## Cell wall-binding protein YqgA (yqgA) in Bacillus subtilis

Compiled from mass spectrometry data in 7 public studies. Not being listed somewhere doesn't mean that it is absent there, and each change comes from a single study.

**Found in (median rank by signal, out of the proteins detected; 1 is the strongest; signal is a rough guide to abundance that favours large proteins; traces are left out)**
• cultured cells | #250 of 1700 (6 studies, 89 to 640)
• pellicle biofilm | #400 of 2500 (1 study)

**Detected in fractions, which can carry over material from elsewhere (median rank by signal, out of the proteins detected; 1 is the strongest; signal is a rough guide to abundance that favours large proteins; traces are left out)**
• cultured cells, soluble fraction | #98 of 1700 (1 study)

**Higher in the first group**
• Bacillus subtilis PY79 cells with clean deletion of rsbRA-rsbS and all other stressosome components; 3% ethanol (60 min) vs untreated, in stressosome deletion strain: 2.1x (n=3)
• Bacillus subtilis PY79 cells with stop codons in rsbRA and rsbS and deletion of other stressosome components; 3% ethanol (60 min) vs untreated, in rsbRA/rsbS stop-codon strain: 3x (n=3)
• Bacillus subtilis cultures grown in LB medium at 37 °C; 60 min at 54 °C vs before heat shock, wild type: 3.1x (n=3)
• Bacillus subtilis cultures grown in LB medium at 37 °C; ymcA deletion vs wild type, before heat shock: 13x (n=3)

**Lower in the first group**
• Bacillus subtilis 168 cells grown in LB; transition phase vs late exponential phase, wild type: 2.2x (n=4)
• Bacillus subtilis 168 cells grown in LB; ymcA deletion vs wild type, late exponential phase: 1.5x (n=4)